# PG 20:3_20:4

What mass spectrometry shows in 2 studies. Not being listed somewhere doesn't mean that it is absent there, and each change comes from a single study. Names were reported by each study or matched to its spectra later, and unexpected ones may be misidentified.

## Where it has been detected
MCF10A cells (Homo sapiens) — 1 study
bone marrow-derived macrophages (Mus musculus) — 1 study

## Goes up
omega-6/omega-3 ratio 10:1 vs 1:1 supplementation, in wild-type cells, in human MCF-10A mammary epithelial cells: 2.3x (n=5)